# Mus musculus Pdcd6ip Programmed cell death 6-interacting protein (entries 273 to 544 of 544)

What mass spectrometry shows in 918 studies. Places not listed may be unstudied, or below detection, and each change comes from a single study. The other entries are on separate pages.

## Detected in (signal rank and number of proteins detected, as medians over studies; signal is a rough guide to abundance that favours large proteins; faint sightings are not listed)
  hematopoietic stem cells	no. 970 of 5100 (2 studies, 910 to 1000)
  colon secretory progenitor cells	no. 460 of 1100 (1 study)
  cardiac outflow tract	no. 1100 of 6200 (1 study)
  MEF cells	no. 990 of 5100 (1 study)
  Pfa1 embryonic fibroblasts	no. 600 of 1900 (1 study)
  retinal progenitor cells	no. 960 of 4700 (1 study)
  embryonic stem cells	no. 980 of 4900 (26 studies, middle half 750 to 1300)
  cortical neurons (Mus musculus with West Nile virus)	no. 980 of 4800 (1 study)
  intestinal epithelial cells	no. 1200 of 7300 (1 study)
  dentate gyrus	no. 870 of 3800 (2 studies, 780 to 960)
  mammary tumor cells	no. 740 of 2800 (2 studies, 170 to 1300)
  liver-recruited macrophages	no. 970 of 4600 (1 study)
  kidney cortex	no. 590 of 1700 (2 studies, 360 to 830)
  sperm	no. 930 of 4200 (3 studies, 890 to 1800)
  prostate	no. 800 of 3100 (2 studies, 790 to 820)
  tendon	no. 790 of 3000 (2 studies, 740 to 830)
  pancreatic epithelial cells	no. 1100 of 5400 (1 study)
  heart endothelial cells	no. 420 of 820 (1 study)
  brain endothelial cells	no. 820 of 3100 (7 studies, 240 to 1100)
  granulosa cells	no. 850 of 3200 (1 study)
  trachea	no. 540 of 1300 (1 study)
  intestinal villus	no. 480 of 1000 (1 study)
  Purkinje cells	no. 780 of 2600 (1 study)
  aortic root	no. 750 of 2400 (1 study)
  back skin dermis	no. 670 of 1900 (1 study)
  cortico-hippocampal neurons	no. 950 of 3800 (1 study)
  extensor digitorum longus muscle	no. 910 of 3400 (2 studies, 560 to 1300)
  subcutaneous white adipose tissue	no. 1200 of 6100 (3 studies, 1000 to 1400)
  gonadal adipose tissue	no. 1300 of 6400 (1 study)
  gastrocnemius muscle	no. 870 of 3100 (6 studies, 730 to 1200)
  intestine	no. 1200 of 6000 (4 studies, 140 to 1600)
  soleus muscle	no. 1000 of 4200 (7 studies, 450 to 1100)
  cortex	no. 930 of 3400 (4 studies, 610 to 1700)
  bone marrow stromal cells	no. 450 of 800 (1 study)
  primary hepatocytes	no. 1100 of 4900 (2 studies, 880 to 1400)
  RIL-175 cells	no. 700 of 1900 (1 study)
  KP-1 cells	no. 970 of 3600 (1 study)
  cerebellum	no. 970 of 3600 (11 studies, middle half 850 to 1200)
  retina	no. 900 of 3100 (15 studies, middle half 660 to 1400)
  ventral mesencephalon	no. 620 of 1500 (1 study)
  quadriceps muscle	no. 910 of 3100 (3 studies, 700 to 1300)
  hippocampal neurons	no. 1400 of 7300 (2 studies, 1100 to 1700)
  cortical GFP-negative cells	no. 1000 of 3900 (2 studies)
  C2C12 myotubes	no. 1000 of 3700 (4 studies, 800 to 1300)
  cortical neurons	no. 1200 of 5500 (7 studies, 390 to 1900)
  lung endothelial cells	no. 500 of 900 (1 study)
  C2C12 myoblasts	no. 700 of 1700 (1 study)
  skeletal muscle endothelial cells	no. 490 of 810 (1 study)
  MIN6 cells	no. 1300 of 5600 (2 studies, 450 to 2100)
  skeletal muscle	no. 1000 of 3300 (15 studies, middle half 570 to 1200)
  pre-B cells	no. 970 of 3000 (2 studies, 740 to 1200)
  intestinal smooth muscle	no. 550 of 960 (1 study)
  hippocampal slice culture	no. 750 of 1800 (1 study)
  nucleus accumbens	no. 770 of 1900 (3 studies, 760 to 790)
  spinal cord stem cell cultures	no. 1300 of 4900 (1 study)
  medial forebrain bundle	no. 700 of 1500 (1 study)
  motor cortex	no. 860 of 2100 (1 study)
  cortical projection neurons	no. 720 of 1400 (1 study)
  medial prefrontal cortex	no. 940 of 2400 (1 study)
  mammary xenograft tumor (Homo sapiens with Mus musculus)	no. 1700 of 8100 (1 study)
  CGR8 cells	no. 1500 of 6000 (1 study)
  tibialis anterior muscle	no. 850 of 2000 (3 studies, 830 to 1200)
  blood plasma	no. 730 of 1400 (3 studies, 510 to 970)
  caudate putamen	no. 740 of 1500 (1 study)
  brown adipose tissue	no. 1300 of 4500 (10 studies, middle half 970 to 1400)
  inhibitory forebrain neurons	no. 1200 of 3800 (1 study)
  cortical cultures	no. 1300 of 4200 (1 study)
  ileum (Mus musculus with Schistosoma mansoni)	no. 640 of 1100 (1 study)
  Hepa 1-6 cells	no. 1600 of 6100 (2 studies, 1000 to 2200)
  mixed forebrain culture	no. 1200 of 3300 (1 study)
  circle of Willis	no. 1300 of 4000 (1 study)
  cortical cultures (Mus musculus with Human alphaherpesvirus 1)	no. 1300 of 4100 (1 study)
  hepatocytes	no. 1500 of 5300 (4 studies, 290 to 2300)
  renal proximal tubule cells	no. 950 of 2000 (1 study)
  forebrain excitatory neurons	no. 1500 of 4700 (1 study)
  neural stem cells	no. 1300 of 3600 (4 studies, 960 to 1500)
  cerebrospinal fluid	no. 1000 of 2200 (3 studies, 1000 to 1200)
  tail tendon	no. 1100 of 2300 (1 study)
  neuroblastoma tumor	no. 2100 of 8200 (2 studies, 860 to 3300)
  superior mesenteric artery	no. 1200 of 2400 (1 study)
  triceps brachii muscle	no. 1100 of 2000 (1 study)
  LSK hematopoietic stem and progenitor cells	no. 1000 of 1500 (1 study)
  pancreatic ductal adenocarcinoma xenograft (Homo sapiens with Mus musculus)	no. 1500 of 2800 (1 study)
  hippocampal CA pyramidal cell layer	no. 1700 of 3800 (1 study)
  dentate gyrus granule cell layer	no. 1900 of 3700 (1 study)
  cerebral microvessels	no. 1500 of 2300 (1 study)
  hippocampal graft (Homo sapiens with Mus musculus)	no. 3600 of 7600 (1 study)

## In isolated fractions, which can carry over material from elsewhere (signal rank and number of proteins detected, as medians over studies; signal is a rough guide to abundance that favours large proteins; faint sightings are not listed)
  B16-F1R2 cells, extracellular vesicles	no. 3 of 1500 (1 study)
  RAW264.7 osteoclast-like cells, extracellular vesicles	no. 3 of 610 (1 study)
  B16-F1 cells, extracellular vesicles	no. 5 of 1500 (1 study)
  HCA1 hepatocellular carcinoma cells, extracellular vesicles	no. 4 of 560 (1 study)
  4T1 cells, small extracellular vesicles	no. 14 of 3300 (2 studies, 11 to 16)
  T-cell blasts, exosomes	no. 14 of 3100 (1 study)
  dermal microvascular endothelial cells, extracellular vesicles	no. 16 of 3300 (1 study)
  B16-F10 cells, extracellular vesicles	no. 12 of 1400 (2 studies, 4 to 19)
  4T1 cells, microvesicles	no. 8 of 460 (1 study)
  RAW264.7 cells, exosomes	no. 11 of 790 (1 study)
  SCLC cells, extracellular vesicles	no. 26 of 2300 (1 study)
  C2C12 cells, extracellular vesicles	no. 14 of 540 (1 study)
  cytotoxic T cells, extracellular vesicles	no. 22 of 1100 (2 studies, 5 to 40)
  MH-S cells, extracellular vesicles	no. 49 of 4300 (1 study)
  4T1 cells, extracellular vesicles	no. 29 of 1100 (1 study)
  Melan-A cells, extracellular vesicles	no. 26 of 830 (1 study)
  67NR cells, extracellular vesicles	no. 25 of 510 (1 study)
  AML12 cells, extracellular vesicles	no. 17 of 240 (1 study)
  T-cell blasts, T-cell immunological synaptosomes	no. 67 of 3300 (1 study)
  MC3T3-E1 cells, matrix vesicles	no. 64 of 1600 (1 study)
  primary myoblasts, cytoplasm	no. 99 of 3800 (1 study)
  bone marrow-derived macrophages, phagosomes	no. 75 of 2100 (1 study)
  K7M2 cells, extracellular vesicles	no. 44 of 700 (1 study)
  4T1 cells, big extracellular vesicles	no. 45 of 620 (1 study)
  embryonic fibroblasts, cytoplasm	no. 90 of 2000 (1 study)
  MC3T3-E1 osteoblasts, extracellular vesicles	no. 52 of 650 (1 study)
  TKE2 cells, extracellular vesicles	no. 71 of 1200 (1 study)
  RAW264.7 cells, extracellular vesicles	no. 65 of 930 (1 study)
  brain endothelial cells, extracellular vesicles	no. 180 of 4900 (1 study)
  liver, post-nuclear supernatant	no. 170 of 3800 (1 study)
  brain endothelial cells, culture medium	no. 130 of 2000 (1 study)
  cultured cancer cell lines, extracellular vesicles	no. 110 of 1400 (1 study)
  intestinal organoids, mitochondria	no. 160 of 2700 (1 study)
  MIN6 cells, extracellular vesicles	no. 100 of 1100 (1 study)
  placenta, extracellular vesicles	no. 110 of 1200 (1 study)
  heart, decellularized extracellular matrix	no. 160 of 2600 (1 study)
  astrocytes, culture medium	no. 190 of 3400 (1 study)
  bone marrow c-Kit+ cells, culture medium	no. 120 of 1000 (1 study)
  reprogrammed hepatocytes, culture medium	no. 160 of 1700 (1 study)
  mouse embryonic fibroblasts, extracellular vesicles	no. 81 of 380 (1 study)
  cerebral cortex, synaptoneurosomes	no. 400 of 8600 (1 study)
  blood plasma, extracellular vesicles	no. 120 of 670 (1 study)
  E0771 LM2 cells, plasma membrane	no. 280 of 3300 (1 study)
  gastrocnemius muscle, soluble fraction	no. 320 of 4300 (1 study)
  bone marrow, cytoplasm	no. 440 of 7300 (1 study)
  bone marrow-derived macrophages, extracellular vesicles	no. 150 of 830 (1 study)
  liver, extracellular matrix	no. 290 of 2800 (1 study)
  T cells, extracellular vesicles	no. 140 of 620 (1 study)
  bone marrow-derived dendritic cells, phagosomes	no. 270 of 2300 (1 study)
  embryonic fibroblasts, membranes	no. 350 of 3700 (1 study)
  spinal cord, insoluble fraction	no. 360 of 3800 (1 study)
  gonadal white adipocytes, culture medium	no. 480 of 6900 (1 study)
  hippocampus, cytosol	no. 520 of 7800 (1 study)
  C2C12 myotubes, culture medium	no. 210 of 1200 (1 study)
  pancreatic cancer cells, culture medium	no. 330 of 2800 (1 study)
  testis, 80S ribosomes	no. 240 of 1400 (1 study)
  cerebral cortex, cytosol	no. 580 of 8200 (1 study)
  pancreas, soluble fraction	no. 410 of 4000 (1 study)
  Engelbreth-Holm-Swarm sarcoma, extracellular matrix	no. 260 of 1600 (1 study)
  C2C12 cells, cytoplasm	no. 550 of 6900 (1 study)
  Tm1 cells, culture medium	no. 200 of 940 (1 study)
  brown adipose tissue, mitochondria	no. 450 of 4300 (1 study)
  heart, membranes	no. 490 of 4900 (1 study)
  brain, synaptoneurosomes	no. 460 of 4300 (1 study)
  9091 pancreatic cancer cells, culture medium	no. 380 of 2700 (1 study)
  lung, extracellular vesicles	no. 380 of 2600 (1 study)
  MC38 cells, culture medium	no. 310 of 1800 (1 study)
  3T3-J2 fibroblasts, culture medium	no. 250 of 1100 (1 study)
  Melan-a cells, culture medium	no. 220 of 850 (1 study)
  RAW264.7 cells, phagosomes	no. 400 of 2800 (1 study)
  lung, integral membranes	no. 360 of 2200 (1 study)
  cancer-associated fibroblasts, culture medium	no. 460 of 3400 (1 study)
  small intestinal epithelial cells, cytosol	no. 550 of 4900 (1 study)
  small intestine, extracellular vesicles	no. 240 of 900 (1 study)
  bone marrow neutrophils, neutrophil extracellular traps	no. 550 of 4600 (1 study)
  MIN6 cells, culture medium	no. 270 of 1100 (1 study)
  embryonic fibroblasts, culture medium	no. 400 of 2300 (2 studies, 170 to 640)
  hepatocytes, culture medium	no. 320 of 1400 (1 study)
  cerebral cortex, synaptosomes	no. 720 of 6400 (2 studies, 680 to 760)
  cytotoxic T cells, culture medium	no. 290 of 1000 (1 study)
  lung, soluble fraction	no. 390 of 1900 (1 study)
  iKras PDAC cells, OOPS organic phase	no. 470 of 2600 (1 study)
  heart left ventricle, soluble fraction	no. 570 of 3800 (1 study)
  epiblast stem cells, chromatin	no. 590 of 4000 (1 study)
  lung, insoluble fraction	no. 420 of 2000 (1 study)
  fibroblasts, culture medium	no. 420 of 1900 (2 studies, 370 to 460)
  bone marrow-derived macrophages, culture medium	no. 340 of 1200 (1 study)
  brain, synaptic vesicles	no. 550 of 3100 (1 study)
  hippocampus, FACS-sorted mossy fiber synaptosomes	no. 490 of 2400 (1 study)
  lung, nuclear extract	no. 860 of 7400 (1 study)
  8661 pancreatic cancer cells, culture medium	no. 540 of 2600 (1 study)
  striatum, synaptosomes	no. 920 of 7800 (1 study)
  liver, extracellular vesicles	no. 390 of 1400 (1 study)
  bone marrow neutrophils, neutrophil extracellular traps (Mus musculus with SFTS virus)	no. 680 of 4200 (1 study)
  striatum synaptosomes, synaptosomes	no. 540 of 2500 (1 study)
  hippocampus, synaptosomes	no. 770 of 4900 (4 studies, 480 to 1200)
  GT1-7 cells, mitochondria	no. 650 of 3400 (1 study)
  mesothelial cells, cytosol	no. 740 of 4200 (1 study)
  liver, cytoplasm	no. 930 of 6600 (1 study)
  urinary bladder, integral membranes	no. 490 of 1800 (1 study)
  hepatic stellate cells, cytosol	no. 640 of 3100 (1 study)
  brain, extracellular vesicles	no. 640 of 2900 (2 studies, 520 to 770)
  embryonic stem cells, cytosol	no. 690 of 3300 (1 study)
  cerebral cortex, synaptic fraction	no. 490 of 1700 (1 study)
  iKras PDAC cells, RNA-bound proteins (OOPS interface)	no. 610 of 2600 (1 study)
  brain, membranes	no. 740 of 3600 (4 studies, 160 to 970)
  small intestinal epithelial cells, membranes	no. 1000 of 6400 (1 study)
  J774 macrophages, light membranes	no. 720 of 3100 (1 study)
  brain, mitochondria	no. 740 of 3100 (1 study)
  GT1-7 cells, light organelle pellet	no. 820 of 3500 (1 study)
  synaptosomes	no. 760 of 3000 (1 study)
  skeletal muscle, soluble fraction	no. 850 of 3100 (1 study)
  cortical neuron neurites, neurites	no. 1100 of 4500 (1 study)
  brain and spinal cord, myelin	no. 1100 of 4400 (1 study)
  early differentiated embryonic stem cells, chromatin	no. 1100 of 4200 (1 study)
  liver, membranes	no. 1000 of 3500 (1 study)
  kidney, nuclear extract	no. 1500 of 7200 (1 study)
  brain microvessels, microvascular fragments	no. 1700 of 9100 (1 study)
  liver, nuclear extract	no. 1400 of 6500 (1 study)
  bone marrow, membranes	no. 1700 of 8500 (1 study)
  stem cells, chromatin	no. 1200 of 4300 (1 study)
  retina, membranes	no. 1200 of 4200 (1 study)
  inferior colliculus, synaptosome-enriched P2 fraction	no. 1400 of 4700 (1 study)

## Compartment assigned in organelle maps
  cytosol	RAW264.7 cells
  cytoplasm	liver

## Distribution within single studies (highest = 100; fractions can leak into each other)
  4-cell embryo 100, metaphase II oocytes 92, 2-cell embryo 89, 1-cell embryo 85, down to blastocyst 31
  thymus 100, spleen 66, lung 52, kidney 7
  4-cell embryo 100, late 2-cell embryo 96, MII oocytes 88, late 1-cell embryo 86, down to blastocyst 31
  lung 100, spleen 97, bone marrow 81, stomach 79, down to skeletal muscle 41
  paw skin 100, dorsal root ganglion 84, sciatic nerve 72, dorsal spinal cord 48
  fractions of neural stem cells: cytosol 100, whole 70, nucleus 18
  fractions of 4T1 cells: small extracellular vesicles 100, large extracellular vesicles 7, motile vesicles 6, 2800 g pellet 4, down to blebbisomes 3

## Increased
  conditioned medium of lethally irradiated mouse 3T3-J2 fibroblast feeder cells; low-quality vs standard-quality feeder layer, medium at 16 h: 2.3-fold (n=3)
  brain of C57BL/6J mice; 4 weeks vs 1 week of age: 2-fold (n=9)
  decellularized extracellular matrix of colon from mice; DSS colitis day 80 vs healthy: 1.6-fold (n=5)
  hearts of 26-day-old Bud23 fl/fl mice; Bud23 knockout (Mck-Cre) vs Cre-negative littermate control: 1.7-fold (n=3)
  neutrophils differentiated from mouse Hoxb8 cells for 4 days vs mouse Hoxb8 cell-derived progenitors, before differentiation; day 4 neutrophils vs day 0 progenitors, control cells: 2.2-fold (n=3)
  mini-gut organoids grown from mouse Lgr5+ intestinal stem cells in Matrigel; differentiated enterocyte-like state (Wnt inhibition with IWP-2) vs crypt-like state (Wnt stimulation with CHIR99021): 1.5-fold (n=3)
  mini-gut organoids grown in Matrigel from mouse Lgr5+ intestinal stem cells; differentiated (Wnt inhibition, IWP-2) vs crypt-like (Wnt stimulation, CHIR99021): 1.5-fold (n=3)
  lungs of adult female Balb/c mice; 4T1 tumor-bearing sham-irradiated vs non-tumor-bearing control: 2.8-fold (n=4)

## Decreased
  secreted proteins in concentrated culture supernatant of mouse 9091 pancreatic cancer cells; trametinib plus nintedanib (7 days) vs untreated: 1.6-fold (n=3)
  blastocysts from C57BL/6J female x PWK/PhJ male mice, cultured in vitro from 8-cell embryos vs full-grown oocytes of C57BL/6J female mice; blastocyst vs full-grown oocyte: 5.4-fold (n=2)
  membrane fraction of bone marrow cells from INR leukemic mice co-cultured with bone marrow endothelial cells; Compound 27 Elovl1 inhibitor (7 days) vs vehicle: 1.5-fold (n=3)
  conditioned medium (secretome) of cultured wild-type mouse bone marrow-derived macrophages; M1 polarisation vs M0, wild-type macrophages: 4-fold (n=4)
  conditioned medium (secretome) of cultured c-Rel knockout mouse bone marrow-derived macrophages; M1 polarisation vs M0, c-Rel knockout macrophages: 1.8-fold (n=4)
  CD8+ T cells from wild-type mice; CD3/CD28 stimulation for 48 h vs not stimulated, Foxk1 knockout: 2.2-fold (n=4)
  EpCAM+ colonic epithelial cells sorted from distal colon of C57BL/6 mice; wild-type C. rodentium-attached cells (6 dpi) vs uninfected: 1.6-fold (n=3)
  EpCAM+ colonic epithelial cells sorted from distal colon of C57BL/6 mice; CRM12 C. rodentium-attached cells (6 dpi) vs uninfected: 1.6-fold (n=3)
  EpCAM+ colonic epithelial cells sorted from distal colon of C57BL/6 mice; C. rodentium-attached vs non-attached cells, CRM12 infection at 6 dpi: 1.5-fold (n=3)
  mouse embryonic fibroblasts and early iPSC colonies during reprogramming with Yamanaka factors; CYLD-deficient vs wild-type, day 3 of reprogramming: 1.5-fold (n=3)
  mouse embryonic fibroblasts and early iPSC colonies during reprogramming with Yamanaka factors; CYLD-deficient vs wild-type, day 4 of reprogramming: 1.7-fold (n=3)
  ultrapure mitochondria isolated from hearts of 17-week-old mice; Ssbp1 knockout vs control: 1.5-fold (n=5)
  extracellular vesicles from J774 mouse macrophage cultures; Coxiella burnetii infection vs uninfected: 2.1-fold
  extracellular vesicles from mouse macrophage cultures; Ba-EVs (periodontitis model) vs control EVs: 2.3-fold (n=3)
  naive CD4+ T cells purified from spleens of mice; 24 h activation with anti-CD3/CD28 vs resting, young mice: 1.6-fold (n=3)

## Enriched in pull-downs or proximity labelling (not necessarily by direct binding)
  streptavidin pull-downs of V5-FZD4-BioID from mouse bEnd.3 brain endothelial cells vs streptavidin pull-downs of GFP-BioID from mouse bEnd.3 brain endothelial cells; FZD4-BioID pull-down vs GFP-BioID pull-down: 5-fold (n=2)
  streptavidin pull-downs of protease-protected autophagosome content from APEX2-LC3B-expressing mouse embryonic fibroblasts; with biotin-phenol vs without biotin-phenol, wild-type TBK1: 5.1-fold (n=4, technical repeats)
  streptavidin pull-downs from medial forebrain bundle of adult mice with APEX2 expressed in dopaminergic neurons; APEX2 labeling vs APEX2-negative control: 3.8-fold (n=4)
  anti-GFP pull-downs from mouse MIN6 cells expressing GFP-liprin-α1 vs anti-GFP pull-downs from mouse MIN6 cells expressing GFP; GFP-liprin-α1 pull-down vs GFP alone, basal glucose: quantified only in Liprin basal (n=3)
  anti-FLAG pull-downs from conditionally immortalized mouse podocytes (hsMPs) expressing 3XFLAG-tagged protein; 3XFLAG-YAP pull-down vs 3XFLAG-Ruby pull-down: quantified only in YAP bait (n=5)
  anti-FLAG pull-downs from conditionally immortalized mouse podocytes (hsMPs) expressing 3XFLAG-tagged protein; 3XFLAG-TAZ pull-down vs 3XFLAG-Ruby pull-down: quantified only in TAZ bait (n=5)
  anti-CHD1 pull-downs of crosslinked chromatin from mouse prostate adenocarcinoma epithelial cells vs anti-IgG pull-downs of crosslinked chromatin from mouse prostate adenocarcinoma epithelial cells; CHD1 antibody pull-down vs IgG control pull-down: 26-fold (n=2)
  streptavidin pull-downs from striatum of adult mice with APEX2 expressed in dopaminergic neurons; APEX2 labeling vs APEX2-negative control: 8.3-fold (n=4)
  streptavidin pull-downs of APEX2-biotinylated proteins from the striatum of adult mice with Anxa1-Cre-targeted dopamine axons; Anxa1-Cre APEX2 pull-down vs Cre-negative control, Lrrk2 G2019S vehicle: 16-fold (n=3)
  streptavidin pull-downs from ventral midbrain of adult mice with APEX2 expressed in dopaminergic neurons; APEX2 labeling vs APEX2-negative control: 3.6-fold (n=4)

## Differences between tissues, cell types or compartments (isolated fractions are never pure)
  Mus musculus 4T1 cells; big EVs vs small EVs: 3.4-fold lower (n=3)
  extracellular vesicles from mouse 4T1 breast cancer cells; MoVes vs small EVs: 15-fold lower (n=3)
  Mus musculus synaptic membranes; cerebellum vs hippocampus, males: 1.6-fold higher (n=4)
  Mus musculus; GFP-positive interneurons vs GFP-negative cells, both from sham mice: 2.3-fold lower (n=6)
  Mus musculus; GFP-positive interneurons vs GFP-negative cells, both sham: 2.2-fold lower (n=6)
  Mus musculus; dorsal spinal cord vs dorsal root ganglia: 1.7-fold lower (n=6)
  fractions of E14 mouse embryonic stem cells; nuclear extract vs cytosolic fraction: 64-fold lower (n=2)
  Mus musculus; Lgr5-high cells vs Lgr5-low cells: 1.5-fold lower (n=12)
  Mus musculus; lung vs kidney: 6.8-fold higher (n=3)
  Mus musculus membranes; lung vs liver: 2-fold higher (n=3)
  mouse neural stem cells; nucleus vs whole cell input: 3.8-fold lower (n=4)
  mouse neural stem cells; nucleus vs cytosol: 5.5-fold lower (n=4)
  Mus musculus T-cell blasts; TIS vs parental cell lysate: 9.6-fold higher (n=3)
  Mus musculus T-cell blasts; exosomes vs parental cell lysate: 49-fold higher (n=3)
  Mus musculus T-cell blasts; TIS vs parental cell lysate: 13-fold higher (n=3)
  Mus musculus T-cell blasts; exosomes vs parental cell lysate: 16-fold higher (n=3)

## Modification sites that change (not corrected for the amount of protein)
  S554 phosphorylation (Q9WU78): mouse 3T3-L1 adipocytes differentiated in culture; insulin (100 nM, 10 min) vs no insulin, in dexamethasone-treated cells: 6.9-fold lower (n=4)
  S554 phosphorylation (Q9WU78): mouse 3T3-L1 adipocytes differentiated in culture; dexamethasone vs untreated, both insulin-stimulated: 2.7-fold lower (n=4)
  Y319 phosphorylation (Q9WU78): mouse NMuMG mammary epithelial cells stably expressing the indicated construct; Fgfr2 lacking exon 18 overexpression vs GFP: quantified only in Fgfr2-dE18 (n=4)
  Y608 phosphotyrosine (Q9WU78): mouse NMuMG mammary epithelial cells stably expressing the indicated construct; Fgfr2 lacking exon 18 vs full-length Fgfr2: 1.7-fold lower (n=3)